Aspartate aminotransferase, cytoplasmic isozyme 2 (ASP4) in Arabidopsis thaliana

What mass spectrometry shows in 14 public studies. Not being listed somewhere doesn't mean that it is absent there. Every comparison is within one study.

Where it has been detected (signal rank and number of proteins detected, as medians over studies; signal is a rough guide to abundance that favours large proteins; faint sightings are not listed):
• root: no. 2000 of 5700 (6 studies, 340 to 2600)
• leaf: no. 2200 of 3700 (1 study)
• seedling: no. 2900 of 6100 (3 studies, 1300 to 3100)
• whole plant: no. 4600 of 7700 (2 studies, 2700 to 6500)

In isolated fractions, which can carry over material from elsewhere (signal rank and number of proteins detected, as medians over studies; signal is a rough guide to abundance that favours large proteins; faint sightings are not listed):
• leaf, soluble fraction: no. 230 of 790 (1 study)
• hypocotyl, cytosol: no. 850 of 2900 (1 study)

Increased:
• nitrogen starvation vs control with nitrogen, in Arabidopsis thaliana Col-0 plants: 2.3-fold (n=4)
• nitrogen starvation vs control with nitrogen, in atg5 knockout, in Arabidopsis thaliana plants: 1.8-fold (n=4)
• nitrogen starvation vs control with nitrogen, in atg7 knockout, in Arabidopsis thaliana plants: 1.6-fold (n=4)
• nitrogen starvation vs control with nitrogen, in atg8 nine-gene mutant, in Arabidopsis thaliana plants: 1.7-fold (n=4)